Free fatty acids, bile acids and oxylipins in plasma of children with mildly active ulcerative colitis before treatment

Plasma from untreated children with mild ulcerative colitis at diagnosis was extracted with methanol and analysed by C18 reversed-phase chromatography and negative-mode mass spectrometry. This approach targets free fatty acids, bile acids, oxidised fatty acids (oxylipins) and other acidic compounds.

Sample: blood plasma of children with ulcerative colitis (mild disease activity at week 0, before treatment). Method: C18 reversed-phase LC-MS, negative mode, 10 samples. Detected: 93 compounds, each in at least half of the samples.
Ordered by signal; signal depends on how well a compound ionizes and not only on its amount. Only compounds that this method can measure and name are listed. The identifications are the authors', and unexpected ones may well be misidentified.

| Compound | Seen in |
| --- | --- |
| Palmitic acid | 10/10 |
| Stearic acid | 10/10 |
| Oleic acid | 10/10 |
| Linoleic acid | 10/10 |
| alpha-Linolenic acid | 10/10 |
| Palmitoleic acid | 10/10 |
| Margaric acid | 10/10 |
| Docosahexaenoic acid | 10/10 |
| Myristic acid | 10/10 |
| Eicosenoic acid | 10/10 |
| Arachidonic acid | 10/10 |
| FA 20:2 | 10/10 |
| S1P | 10/10 |
| FA 17:1 | 10/10 |
| 3-Methyladipic acid | 10/10 |
| Arachidic acid | 10/10 |
| Erucic acid | 10/10 |
| Pentadecanoic acid | 10/10 |
| FA 19:1 | 10/10 |
| FA 24:1 | 10/10 |
| Adrenic acid | 10/10 |
| Docosapentaenoic acid | 10/10 |
| Eicosatrienoic acid | 10/10 |
| Hexose | 10/10 |
| Glycochenodeoxycholic acid | 10/10 |
| 2-Hydroxypalmitic acid | 10/10 |
| Deoxycholic acid | 10/10 |
| Myristoleic acid | 10/10 |
| Lauric acid | 10/10 |
| Phytanic acid | 10/10 |
| Juniperic acid | 10/10 |
| Levulinic acid | 10/10 |
| Phenylacetylglutamine | 10/10 |
| Hexadecanedioic acid | 10/10 |
| Nonadecanoic acid | 10/10 |
| Cinnamoylglycine | 6/10 |
| EPA | 10/10 |
| Hydrocinnamic acid | 8/10 |
| Tetradecanedioic acid | 10/10 |
| Taurochenodeoxycholic acid | 10/10 |
| 17-Methylstearic acid | 10/10 |
| Chenodeoxycholic acid | 9/10 |
| 10-Hydroxystearic acid | 10/10 |
| Glycocholic acid | 10/10 |
| Dodecanedioic acid | 10/10 |
| Glycodeoxycholic acid | 10/10 |
| 13-HODE | 10/10 |
| 11-HETE | 9/10 |
| Dehydroepiandrosterone sulfate | 9/10 |
| 12,13-DiHOME | 10/10 |
| 9-cis-Retinoic acid | 10/10 |
| Taurolithocholic acid | 7/10 |
| Eicosanedioic acid | 10/10 |
| Theophylline | 10/10 |
| 11-HDoHE | 9/10 |
| 9,10-DiHOME | 10/10 |
| 3-Hydroxydecanoic acid | 10/10 |
| Glycoursodeoxycholic acid | 10/10 |
| Palmitoylethanolamide | 10/10 |
| 12-HETE | 10/10 |
| Azelaic acid | 10/10 |
| Phenyllactic acid | 10/10 |
| Capric acid | 10/10 |
| 5-Dodecenoic acid | 10/10 |
| Sebacic acid | 10/10 |
| Mandelic acid | 10/10 |
| Taurodeoxycholic acid | 10/10 |
| Tridecylic acid | 10/10 |
| 3-Hydroxyoctanoic acid | 10/10 |
| 2-Hydroxyoctanoic acid | 10/10 |
| 2-Hydroxymyristic acid | 10/10 |
| Salicyluric acid | 7/10 |
| 3-Hydroxyhexanoic acid | 10/10 |
| Undecanedioic acid | 10/10 |
| Indoleacetic acid | 10/10 |
| Taurocholic acid | 10/10 |
| Cholic acid | 10/10 |
| N-Acetylalanine | 10/10 |
| Ribothymidine | 10/10 |
| Salicylic acid | 10/10 |
| N-Formylmethionine | 10/10 |
| 10-HDoHE | 10/10 |
| Glycolithocholic acid | 8/10 |
| 2-Aminooctanoic acid | 10/10 |
| 15-HETE | 10/10 |
| Caprylic acid | 10/10 |
| Saccharin | 10/10 |
| 4-Hydroxyphenylacetic acid | 10/10 |
| Taurohyodeoxycholic acid | 7/10 |
| Ibuprofen | 8/10 |
| 12-HEPE | 8/10 |
| Acesulfame | 9/10 |
| 2-Hydroxyibuprofen | 5/10 |

Saturated palmitic and stearic acids lead the list, ahead of oleic and linoleic acids; both saturated acids are also common background from plasticware and solvents, so their lead may be partly inflated. Glycine- and taurine-conjugated bile acids are detected, and ibuprofen and its hydroxylated metabolite point to medication use by some patients.